Metabolites and lipids detected in human salivary gland cancer cell lines

Two untreated human salivary gland carcinoma cell lines were grown in culture and profiled by liquid chromatography–mass spectrometry for polar metabolites and lipids. A-253 is an epidermoid carcinoma of the submandibular gland. YD-15 is a mucoepidermoid carcinoma line.

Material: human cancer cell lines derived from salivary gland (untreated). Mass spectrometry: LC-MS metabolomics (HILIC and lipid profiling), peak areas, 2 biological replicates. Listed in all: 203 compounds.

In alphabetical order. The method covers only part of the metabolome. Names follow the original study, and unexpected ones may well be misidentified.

2'-Deoxyadenosine; 2-Aminoadipic acid; 2-Hydroxybutyric acid; 2-Hydroxyglutaric acid; 2-Oxoglutaric acid; 3-Methyladipic acid or Pimelic acid; 3-Phosphoglyceric acid; 4-Pyridoxic acid; 5-Hydroxyindoleacetic acid; 6-Phosphogluconic acid; Acetylcholine; Acetylglycine.
Aconitic acid; Adenine; Adenosine; Adipic acid; Alanine; Allantoin; AMP; Anserine; Anthranilic acid; Arginine; Asparagine; Aspartic acid.
beta-Alanine; Betaine; Butyrylcarnitine or Isobutyrylcarnitine; cAMP; CAR 12:0; CAR 20:4; CAR 2:0; CAR 3:0; CAR 3:0;DC; CAR 6:0; Carnitine; Carnosine.
CE 14:0; CE 16:0; CE 16:1; CE 18:0; CE 18:1; CE 18:2; CE 18:3; CE 20:3; CE 20:4; CE 20:5; CE 22:6; Choline.
Citric acid; Citrulline; CMP; Creatine; Creatinine; Cystathionine; dCMP; DG 34:1; DG 34:2; DG 36:1; DG 36:2; Dihydroxyacetone phosphate or Glyceraldehyde 3-phosphate.
Dimethylglycine; Erythrose 4-phosphate; Fumaric acid or Maleic acid or 2-Oxoisovaleric acid; GABA; Gamma-butyrobetaine; Glucuronic acid; Glutamic acid; Glutamine; Glutathione; Glutathione disulfide; Glycerol 3-phosphate; Glycerophosphocholine.
Glycine; GMP; Guanosine; Heptanoylcarnitine; Hexose; Hexose phosphate; Histidine; Homocysteine; Hydroxyproline; Inosine; Inositol; Isocitric acid.
Isoleucine; Kynurenic acid; Lactic acid; Leucine; LPC 14:0; LPC 16:0; LPC 16:1; LPC 18:0; LPC 18:1; LPC 18:2; LPC 20:3; LPC 20:4.
LPC 22:6; LPE 16:0; LPE 18:0; LPE 18:1; LPE 20:4; LPE 22:6; Lysine; Malic acid; Malondialdehyde; Methionine; Methionine sulfoxide; N-Carbamoyl-beta-alanine.
NAD+; NADP+; Nicotinamide; NMMA; Ornithine; Oxalic acid; Pantothenic acid; PC 32:0; PC 32:1; PC 32:2; PC 34:1; PC 34:2.
PC 34:3; PC 34:4; PC 36:1; PC 36:2; PC 36:3; PC 36:4; PC 38:2; PC 38:4; PC 38:5; PC 38:6; PC 40:6; Phenylalanine.
Phosphocreatine; Phosphoenolpyruvic acid; Proline; Putrescine; Pyroglutamic acid; Ribose 5-phosphate or Ribulose 5-phosphate; S-Adenosylhomocysteine; Sarcosine; Serine; Serotonin; SM 34:1;O2; SM 34:2;O2.
SM 40:1;O2; SM with a 14:0 acyl chain; SM with a 18:0 acyl chain; SM with a 18:1 acyl chain; SM with a 18:2 acyl chain; SM with a 22:1 acyl chain; SM with a 24:0 acyl chain; SM with a 24:1 acyl chain; Sorbitol; Succinic acid or Methylmalonic acid; Symmetric dimethylarginine or Asymmetric dimethylarginine; Taurine.
TG 46:0; TG 46:1; TG 46:2; TG 48:0; TG 48:1; TG 48:2; TG 48:3; TG 50:0; TG 50:1; TG 50:2; TG 50:3; TG 52:1.
TG 52:2; TG 52:3; TG 52:4; TG 52:5; TG 54:1; TG 54:2; TG 54:3; TG 54:4; TG 54:5; TG 54:6; TG 54:7; TG 56:2.
TG 56:3; TG 56:4; TG 56:5; TG 56:6; TG 56:7; TG 56:8; TG 58:6; TG 58:7; TG 58:8; Thiamine; Threonine; Thymidine.
Thymine; Tryptophan; Tyrosine; UDP-galactose or UDP-glucose; Uracil; Uric acid; Uridine; Valerylcarnitine or Isovalerylcarnitine or 2-Methylbutyroylcarnitine; Valine; Xanthine; Xanthosine.

The detected set comes from a targeted panel. It covers central carbon metabolism, amino acids, nucleotides, carnitines and membrane and storage lipids. Names joined by "or" denote compounds that were not resolved.